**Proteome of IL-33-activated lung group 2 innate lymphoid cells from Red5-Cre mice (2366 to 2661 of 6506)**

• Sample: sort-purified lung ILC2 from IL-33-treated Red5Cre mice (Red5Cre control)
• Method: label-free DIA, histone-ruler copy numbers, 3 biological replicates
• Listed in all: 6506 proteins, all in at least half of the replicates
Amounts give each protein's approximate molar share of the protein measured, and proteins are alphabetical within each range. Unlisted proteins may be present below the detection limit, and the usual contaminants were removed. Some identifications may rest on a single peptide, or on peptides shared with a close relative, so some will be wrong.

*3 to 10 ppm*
Aladin (Aaas); Lysophosphatidylserine lipase ABHD12 (Abhd12); Actin-binding LIM protein 1 (Ablim1); Actin-related protein 10 (Actr10); Acireductone dioxygenase (Adi1); Adipose-secreted signaling protein (Adissp); 2-aminoethanethiol dioxygenase (Ado); Arf-GAP with GTPase, ANK repeat and PH domain-containing protein 2 (Agap2); Arf-GAP domain and FG repeat-containing protein 1 (Agfg1); Protein ELYS (Ahctf1); A-kinase anchor protein 8 (Akap8); Microtubule organization protein AKNA (Akna); RAC-alpha serine/threonine-protein kinase (Akt1); AMP deaminase 2 (Ampd2); AP-1 complex subunit gamma-like 2 (Ap1g2); AP-3 complex subunit beta-1 (Ap3b1); AP-3 complex subunit delta-1 (Ap3d1); MICOS complex subunit Mic26 (Apoo); DCC-interacting protein 13-alpha (Appl1); AT-rich interactive domain-containing protein 1A (Arid1a); Ubiquitin-like modifier-activating enzyme ATG7 (Atg7); Lipid droplet-regulating VLDL assembly factor AUP1 (Aup1); BRISC and BRCA1-A complex member 2 (Babam2).
Bromodomain adjacent to zinc finger domain protein 1A (Baz1a); BRCA2 and CDKN1A-interacting protein (Bccip); B-cell CLL/lymphoma 7 protein family member C (Bcl7c); Vesicle transport protein SEC20 (Bnip1); Carbonic anhydrase 5B, mitochondrial (Ca5b); Calcium/calmodulin-dependent protein kinase type IV (Camk4); Cysteine--tRNA ligase, cytoplasmic (Cars1); E3 ubiquitin-protein ligase CBL (Cbl); 3-oxoacyl-[acyl-carrier-protein] reductase (Cbr4); Coiled-coil domain-containing protein 25 (Ccdc25); Coiled-coil domain-containing protein 50 (Ccdc50); Cell division cycle protein 23 homolog (Cdc23); Cyclin-dependent kinase 5 (Cdk5); Cyclin-dependent kinase 9 (Cdk9); Chromodomain helicase DNA-binding protein 3 (Chd3); Putative lipid scramblase CLPTM1 (Clptm1); COX assembly mitochondrial protein homolog (Cmc1); Cap-specific mRNA (nucleoside-2'-O-)-methyltransferase 1 (Cmtr1); Cytochrome c oxidase assembly factor 6 homolog (Coa6); COMM domain-containing protein 5 (Commd5); Catechol O-methyltransferase domain-containing protein 1 (Comtd1); COP9 signalosome complex subunit 7b (Cops7b); Cytochrome c oxidase subunit 7A2, mitochondrial (Cox7a2).
Cysteine-rich protein 2 (Crip2); Transcriptional repressor CTCF (Ctcf); Cullin-1 (Cul1); Cullin-2 (Cul2); Cullin-4B (Cul4b); Cullin-5 (Cul5); Cytochrome P450 20A1 (Cyp20a1); Leukotriene-B4 omega-hydroxylase 3 (Cyp4f14); DDB1- and CUL4-associated factor 7 (Dcaf7); Dephospho-CoA kinase domain-containing protein (Dcakd); DCN1-like protein 1 (Dcun1d1); Derlin-1 (Derl1); Diacylglycerol kinase zeta (Dgkz); Deoxyguanosine kinase, mitochondrial (Dguok); Dehydrogenase/reductase SDR family member 7B (Dhrs7b); DNA methyltransferase 1-associated protein 1 (Dmap1); DnaJ homolog subfamily A member 3, mitochondrial (Dnaja3); DnaJ homolog subfamily A member 4 (Dnaja4); DnaJ heat shock protein family (Hsp40) member C13 (Dnajc13); Mitochondrial import inner membrane translocase subunit TIM14 (Dnajc19); 5-hydroxymethyl-dUMP N-hydrolase (Dnph1); Dedicator of cytokinesis protein 10 (Dock10); Dedicator of cytokinesis protein 11 (Dock11).
D-aminoacyl-tRNA deacylase 1 (Dtd1); Enoyl-CoA delta isomerase 2 (Eci2); Enhancer of mRNA-decapping protein 3 (Edc3); Translation initiation factor eIF2B subunit beta (Eif2b2); Zinc phosphodiesterase ELAC protein 2 (Elac2); Elongator complex protein 1 (Elp1); Elongator complex protein 3 (Elp3); Echinoderm microtubule-associated protein-like 3 (Eml3); Protein FAM50A (Fam50a); F-box only protein 6 (Fbxo6); FGFR1 oncogene partner 2 homolog (Fgfr1op2); Fragile X messenger ribonucleoprotein 1 (Fmr1); fMet-Leu-Phe receptor (Fpr1); Cyclin-G-associated kinase (Gak); N-acetylgalactosaminyltransferase 7 (Galnt7); Glutamate--cysteine ligase catalytic subunit (Gclc); Glutamate--cysteine ligase regulatory subunit (Gclm); GTPase IMAP family member 8 (Gimap8); DNA replication complex GINS protein PSF1 (Gins1); DNA replication complex GINS protein PSF3 (Gins3); GEM-interacting protein (Gmip); Mannose-1-phosphate guanylyltransferase regulatory subunit alpha (Gmppa); Glutathione peroxidase 7 (Gpx7).
Glutamate-rich WD repeat-containing protein 1 (Grwd1); Glutathione S-transferase Mu 1 (Gstm1); Histone H2B type 1-M (H2bc14/H2bc9/H2bc18/…); Histone deacetylase 2 (Hdac2); 5'-deoxynucleotidase HDDC2 (Hddc2); Lymphocyte-specific helicase (Hells); Probable E3 ubiquitin-protein ligase HERC4 (Herc4); HIG1 domain family member 1A, mitochondrial (Higd1a); Protein Hikeshi (Hikeshi); Hexokinase-2 (Hk2); Porphobilinogen deaminase (Hmbs); High mobility group protein 20A (Hmg20a); Non-histone chromosomal protein HMG-17 (Hmgn2); Heat shock 70 kDa protein 1B (Hspa1b/Hspa1a); Heat shock 70 kDa protein 4L (Hspa4l); Huntingtin-interacting protein K (Hypk); Cytokine receptor common subunit gamma (Il2rg); U3 small nucleolar ribonucleoprotein protein IMP3 (Imp3); U3 small nucleolar ribonucleoprotein protein IMP4 (Imp4); Integrator complex subunit 13 (IntS13); Interferon regulatory factor 4 (Irf4); Integrin alpha-V (Itgav); Inositol 1,4,5-trisphosphate-gated calcium channel ITPR2 (Itpr2).
LanC-like protein 2 (Lancl2); DISP complex protein LRCH3 (Lrch3); Leucine-rich repeat-containing protein 40 (Lrrc40); Lysozyme C-2 (Lyz2); Protein MAK16 homolog (Mak16); Lysosomal alpha-mannosidase (Man2b1); Microtubule-associated protein 1S (Map1s); Chromatin modification-related protein MEAF6 (Meaf6); Mediator of RNA polymerase II transcription subunit 17 (Med17); N(6)-adenosine-methyltransferase catalytic subunit METTL3 (Mettl3); Methylmalonyl-CoA mutase, mitochondrial (Mmut); MORC family CW-type zinc finger protein 3 (Morc3); Large ribosomal subunit protein uL10m (Mrpl10); Large ribosomal subunit protein uL15m (Mrpl15); Large ribosomal subunit protein uL18m (Mrpl18); Large ribosomal subunit protein bL19m (Mrpl19); Large ribosomal subunit protein uL22m (Mrpl22); Large ribosomal subunit protein bL34m (Mrpl34); Large ribosomal subunit protein mL39 (Mrpl39); Large ribosomal subunit protein mL43 (Mrpl43); Large ribosomal subunit protein mL44 (Mrpl44); Large ribosomal subunit protein mL45 (Mrpl45); Large ribosomal subunit protein bL9m (Mrpl9).
Small ribosomal subunit protein uS15m (Mrps15); Small ribosomal subunit protein uS3m (Mrps24); Small ribosomal subunit protein bS1m (Mrps28); Large ribosomal subunit protein mL65 (Mrps30); Small ribosomal subunit protein mS35 (Mrps35); Small ribosomal subunit protein bS6m (Mrps6); Small ribosomal subunit protein uS7m (Mrps7); Protein misato homolog 1 (Msto1); Metastasis-associated protein MTA1 (Mta1); 5-formyltetrahydrofolate cyclo-ligase (Mthfs); Unconventional myosin-Ic (Myo1c); N-alpha-acetyltransferase 20 (Naa20); Arylamine N-acetyltransferase 2 (Nat2); Condensin complex subunit 2 (Ncaph); Nuclear cap-binding protein subunit 3 (Ncbp3); Neutrophil cytosol factor 4 (Ncf4); BOS complex subunit NCLN (Ncln); Negative elongation factor B (Nelfb); Negative elongation factor E (Nelfe); NFATC2-interacting protein (Nfatc2ip); Nuclear transcription factor Y subunit gamma (Nfyc); Neuroguidin (Ngdn); Protein Niban 2 (Niban2).
Nidogen-2 (Nid2); Nucleolar protein 14 (Nop14); 5'-nucleotidase domain-containing protein 1 (Nt5dc1); 5'-nucleotidase (Nt5e); NudC domain-containing protein 3 (Nudcd3); U8 snoRNA-decapping enzyme (Nudt16); Nuclear pore complex protein Nup153 (Nup153); Nuclear pore complex protein Nup214 (Nup214); NTF2-related export protein 1 (Nxt1); Oxysterol-binding protein 1 (Osbp); Oxysterol-binding protein-related protein 5 (Osbpl5); Oxysterol-binding protein-related protein 8 (Osbpl8); Inactive ubiquitin thioesterase OTULINL (Otulinl); MLV-related proviral Env polyprotein (P10404); Mitochondrial import inner membrane translocase subunit TIM16 (Pam16); Propionyl-CoA carboxylase alpha chain, mitochondrial (Pcca); Phosphatidylcholine transfer protein (Pctp); Programmed cell death protein 1 (Pdcd1); Protein RRP5 homolog (Pdcd11); Pyridoxal kinase (Pdxk); Proline-, glutamic acid- and leucine-rich protein 1 (Pelp1); Peroxisomal membrane protein PEX14 (Pex14); Prefoldin subunit 5 (Pfdn5).
Prefoldin subunit 6 (Pfdn6); Serine/threonine-protein phosphatase PGAM5, mitochondrial (Pgam5); Phosphatidylinositol 4-kinase type 2-alpha (Pi4k2a); Protein PML (Pml); DNA polymerase alpha catalytic subunit (Pola1); DNA polymerase delta subunit 4 (Pold4); Polymerase delta-interacting protein 2 (Poldip2); DNA polymerase epsilon subunit 3 (Pole3); DNA-directed RNA polymerases I and III subunit RPAC1 (Polr1c); DNA-directed RNA polymerase II subunit RPB4 (Polr2d); DNA-directed RNA polymerase II subunit RPB9 (Polr2i); Protein phosphatase 1A (Ppm1a); Protein phosphatase 1B (Ppm1b); Lysosomal Pro-X carboxypeptidase (Prcp); Phosphatidylinositol 3,4,5-trisphosphate-dependent Rac exchanger 1 protein (Prex1); cAMP-dependent protein kinase catalytic subunit alpha (Prkaca); 5'-AMP-activated protein kinase subunit gamma-1 (Prkag1); cAMP-dependent protein kinase type II-alpha regulatory subunit (Prkar2a); Prolyl-tRNA synthetase associated domain-containing protein 1 (Prorsd1); Pre-mRNA-splicing factor 38B (Prpf38b); PSME3-interacting protein (Psme3ip1); Small ribosomal subunit protein mS39 (Ptcd3); tRNA pseudouridine synthase Pus10 (Pus10).
Protein C19orf12 homolog (Q8WUR0); Rab11 family-interacting protein 1 (Rab11fip1); RNA guanine-N7 methyltransferase activating subunit (Ramac); Retinoblastoma-associated protein (Rb1); RNA-binding protein 10 (Rbm10); RNA-binding protein 4 (Rbm4); RNA-binding motif, single-stranded-interacting protein 1 (Rbms1); RNA 3'-terminal phosphate cyclase-like protein (Rcl1); Reticulocalbin-1 (Rcn1); Regulator of G-protein signaling 10 (Rgs10); Regulator of G-protein signaling 14 (Rgs14); Mitochondrial Rho GTPase 2 (Rhot2); 2-iminobutanoate/2-iminopropanoate deaminase (Rida); Antiviral innate immune response receptor RIG-I (Rigi); Reactive oxygen species modulator 1 (Romo1); Ribulose-phosphate 3-epimerase (Rpe); Ras-related GTP-binding protein A (Rraga); Serine--tRNA ligase, mitochondrial (Sars2); Succinate dehydrogenase [ubiquinone] cytochrome b small subunit, mitochondrial (Sdhd); SEC23-interacting protein (Sec23ip); Sec24-related gene family, member B (S. cerevisiae) (Sec24b); Actin-histidine N-methyltransferase (Setd3); Sphingosine-1-phosphate lyase 1 (Sgpl1).
SH2 domain-containing protein 2A (Sh2d2a); NAD-dependent protein deacetylase sirtuin-7 (Sirt7); Mitochondrial dicarboxylate carrier (Slc25a10); STE20-like serine/threonine-protein kinase (Slk); Sphingomyelin phosphodiesterase 4 (Smpd4); Sterol O-acyltransferase 1 (Soat1); Sperm-associated antigen 7 (Spag7); Steroid receptor RNA activator 1 (Sra1); Signal recognition particle 19 kDa protein (Srp19); Cohesin subunit SA-2 (Stag2); Signal transducer and activator of transcription 4 (Stat4); Signal transducer and transcription activator 6 (Stat6); Sulfite oxidase, mitochondrial (Suox); Transcription elongation factor SPT6 (Supt6h); DNA repair protein SWI5 homolog (Swi5); Transcription initiation factor TFIID subunit 9 (Taf9); Tax1-binding protein 3 (Tax1bp3); TBC1 domain family member 1 (Tbc1d1); Tuftelin-interacting protein 11 (Tfip11); THO complex subunit 5 homolog (Thoc5); Triokinase/FMN cyclase (Tkfc); Transducin-like enhancer protein 3 (Tle3); Transmembrane protein 11, mitochondrial (Tmem11).
Troponin I, fast skeletal muscle (Tnni2); Troponin T, cardiac muscle (Tnnt2); Target of EGR1 protein 1 (Toe1); Torsin-3A (Tor3a); Trafficking protein particle complex subunit 5 (Trappc5); tRNA methyltransferase 10 homolog C (Trmt10c); tRNA (guanine(37)-N(1))-methyltransferase (Trmt5); tRNA (adenine(58)-N(1))-methyltransferase catalytic subunit TRMT61A (Trmt61a); Translocator protein (Tspo); U5 small nuclear ribonucleoprotein TSSC4 (Tssc4); Tubulin beta-1 chain (Tubb1); Thioredoxin reductase 2, mitochondrial (Txnrd2); Thymidylate synthase (Tyms); Ubiquitin-conjugating enzyme E2 A (Ube2a); Ubiquitin-protein ligase E3A (Ube3a); UBX domain-containing protein 7 (Ubxn7); Uridine-cytidine kinase 1 (Uck1); E3 UFM1-protein ligase 1 (Ufl1); E3 ubiquitin-protein ligase UHRF2 (Uhrf2); Protein unc-119 homolog A (Unc119); Ubiquitin carboxyl-terminal hydrolase 10 (Usp10); Ubiquitin carboxyl-terminal hydrolase 15 (Usp15); Ubiquitin carboxyl-terminal hydrolase 47 (Usp47).
Ubiquitin carboxyl-terminal hydrolase 9X (Usp9x); U3 small nucleolar RNA-associated protein 18 homolog (Utp18); rRNA-processing protein UTP23 homolog (Utp23); U3 small nucleolar RNA-associated protein 6 homolog (Utp6); Protein VAC14 homolog (Vac14); Vesicle-associated membrane protein 8 (Vamp8); Serine/threonine-protein kinase VRK3 (Vrk3); WD repeat-containing protein 26 (Wdr26); WD repeat-containing protein 46 (Wdr46); Pre-mRNA-splicing regulator WTAP (Wtap); Exportin-5 (Xpo5); Y-box-binding protein 3 (Ybx3); ATP-dependent zinc metalloprotease YME1L1 (Yme1l1); Zinc finger CCCH domain-containing protein 18 (Zc3h18); Zinc finger C3HC-type protein 1 (Zc3hc1); Zinc finger CCHC domain-containing protein 8 (Zcchc8); AN1-type zinc finger protein 6 (Zfand6); Cytoplasmic 60S subunit biogenesis factor ZNF622 (Znf622); Zinc finger protein ZPR1 (Zpr1); Zinc finger Ran-binding domain-containing protein 2 (Zranb2).